## RASA4 (Ras GTPase-activating protein 4), Homo sapiens

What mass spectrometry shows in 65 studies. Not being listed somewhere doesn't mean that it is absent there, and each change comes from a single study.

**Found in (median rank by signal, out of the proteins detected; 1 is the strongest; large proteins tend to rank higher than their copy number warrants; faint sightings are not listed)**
THP-1 macrophages (Homo sapiens with Vaccinia virus); no. 1000 of 7200 (1 study)
type 2 skeletal muscle fibers; no. 1000 of 1900 (1 study)
Ramos cells; no. 2000 of 6700 (2 studies, 1800 to 2100)
skeletal muscle; no. 1500 of 3600 (4 studies, 920 to 1900)
synovial membrane; no. 2200 of 7000 (1 study)
type 1 skeletal muscle fibers; no. 1200 of 1900 (1 study)
SH-SY5Y cells; no. 2400 of 7500 (7 studies, 1500 to 4600)
iPSC-derived microglia; no. 2400 of 6700 (2 studies, 2100 to 2700)
T2 cells; no. 2000 of 4700 (1 study)
LGG275 astrocytoma cells; no. 2200 of 5300 (1 study)
fibroblasts (Homo sapiens with Murine respirovirus); no. 2600 of 7300 (1 study)
fibroblasts; no. 2600 of 7300 (1 study)
pancreatic islets; no. 2700 of 6900 (1 study)
prefrontal cortex; no. 3300 of 8500 (1 study)
thoracic aorta; no. 3000 of 6800 (1 study)
kidney; no. 3000 of 6400 (1 study)
occipital artery; no. 2600 of 4200 (1 study)
U2OS cells; no. 3800 of 8100 (2 studies, 3000 to 4500)
MM.1S cells; no. 3500 of 6800 (3 studies, 1500 to 4200)
temporal artery; no. 2700 of 4200 (1 study)
Ishikawa cells; no. 3500 of 6800 (1 study)
pancreatic neuroendocrine neoplasm; no. 3600 of 7000 (1 study)
iPSC-derived neuronal cells; no. 4000 of 7600 (1 study)
glioma stem cells; no. 4400 of 8500 (2 studies, 4100 to 4700)
kidney cortex; no. 3900 of 6200 (1 study)
HMy2.C1R cells; no. 4500 of 7700 (1 study)
HT-29 cells; no. 4900 of 9400 (2 studies, 4200 to 5700)
head and neck squamous cell carcinoma tumor; no. 5000 of 9200 (1 study)
MCF7 cells; no. 5000 of 8900 (1 study)
K562 cells; no. 4600 of 7700 (2 studies, 4400 to 4900)
medulloblastoma; no. 4800 of 7700 (2 studies, 4500 to 5100)
iPSC-derived macrophages; no. 5300 of 9100 (1 study)
medulloblastoma tumor; no. 5200 of 8300 (1 study)
KCNR cells; no. 5500 of 8700 (1 study)
IMR-90 cells; no. 5500 of 8500 (1 study)

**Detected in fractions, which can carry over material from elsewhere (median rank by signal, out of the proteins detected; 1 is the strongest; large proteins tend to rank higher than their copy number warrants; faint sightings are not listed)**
fibroblasts, organelles; no. 1400 of 6700 (1 study)
fibroblasts, organelles (Homo sapiens with Murine respirovirus); no. 1500 of 6700 (1 study)

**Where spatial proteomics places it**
nucleus (UniProt gives cytoplasm and cytosol); U2OS cells
endoplasmic reticulum (UniProt gives cytoplasm and cytosol); SGBS adipocytes

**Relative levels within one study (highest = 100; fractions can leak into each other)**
COG-LL-355h cells 100, HPB-ALL cells 32, COG-LL-356h cells 28, CCRF-SB cells 28, down to DND-41 cells 4
SK-N-AS cells 100, CAL-33 cells 42, HEK293T cells 37, Jurkat cells 24

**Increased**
human HEK293T cells | chronic heat stress 39 °C for 4 days vs 37 °C, Hsp90β knockout | 2.7x (n=3)
human hiPSC-derived Ngn2-induced neurons vs human hiPSCs | Ngn2-induced neurons (18 days) vs hiPSCs | 6.4x (n=2)
human K562 chronic myeloid leukemia cells and their imatinib-resistant derivative ImR | imatinib-resistant ImR vs parental K562, both drug-free | 1.4x (n=4)
human NB1 neuroblastoma cells | ALKAL2 with lorlatinib vs ALKAL2 alone, 24 h | 1.4x (n=2)
human ReNcell neural stem cells differentiated into neurons | day 3 vs day 0 of neuronal induction, 2D culture | 3.1x (n=2)
human ReNcell neural stem cells differentiated into neurons | day 8 vs day 0 of neuronal induction, 2D culture | 4.4x (n=2)
human ReNcell neural stem cells differentiated into neurons | day 18 vs day 0 of neuronal induction, 2D culture | 2.7x (n=2)
human ReNcell neural stem cells differentiated into neurons | day 3 vs day 0 of neuronal induction, 3D culture | 2.7x (n=2); this study has 2 more such comparisons
human THP-1 monocytic cells | 40 nM bis-HTE-dd-cGAMP for 18 h vs untreated | 1.6x (n=4)

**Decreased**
primary B cells isolated from human peripheral blood and cultured | EBV infection (2 days) vs uninfected | 1.5x (n=3)
brain organoids derived from human induced pluripotent stem cells | prototypic OROV BeAn infection vs mock | 2.3x (n=3)
surgically resected breast tissue from patients with triple-negative breast cancer | triple-negative breast tumor vs matched adjacent non-tumor tissue | 2x (n=9)
cultured human cells (FamB set) | Torin plus CK2 inhibitor vs Torin alone | 1.3x (n=4)
patient-derived GNS166 glioma stem cells cultured as adherent neural stem cell cultures | 5 µM FRB44 vs untreated | 2.6x (n=4)
patient-derived GNS166 glioma stem cells cultured as adherent neural stem cell cultures | 5 µM FRB56 vs untreated | 2.4x (n=4)
proliferative early-passage human IMR90 lung fibroblasts | serum starvation (0.01% FBS, 1 day) vs complete medium | 3.2x (n=3)
human SH-SY5Y neuroblastoma cells | differentiated vs undifferentiated, wild type | quantified only in Undiff WT (n=3)
human SH-SY5Y neuroblastoma cells | retinoic acid then retinoic acid plus TPA in 3% FBS for 6 days vs undifferentiated | 1.8x (n=3)
human SH-SY5Y neuroblastoma cells | differentiation for 10 days vs undifferentiated, wild type | 2x (n=3)
tissue-engineered human veins | reconditioning with whole blood vs decellularized | 1.4x (n=15)

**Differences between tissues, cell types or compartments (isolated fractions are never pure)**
sorted cells of the IDH1-mutant astrocytoma-derived line LGG275 after growth factor withdrawal | CD44-negative GLAST-negative oligodendrocyte-like cells vs CD44-positive GLAST-positive astrocyte-like cells | 3.2x lower (n=3)
Homo sapiens | islets vs exocrine tissue, non-pregnant | 2.7x higher (n=6)

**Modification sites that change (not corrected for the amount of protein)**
S170 phosphorylation (O43374): human BL-2 Burkitt lymphoma cells | 30 min anti-IgM stimulation vs unstimulated, both with DMSO solvent | 2x higher (n=2)
S588 phosphorylation (O43374): human BL-2 Burkitt lymphoma cells | 30 min anti-IgM stimulation vs unstimulated, both with DMSO solvent | 1.8x higher (n=2)
S760 phosphorylation (O43374): human BL-2 Burkitt lymphoma cells | 30 min anti-IgM stimulation vs unstimulated, both with DMSO solvent | 2x higher (n=2)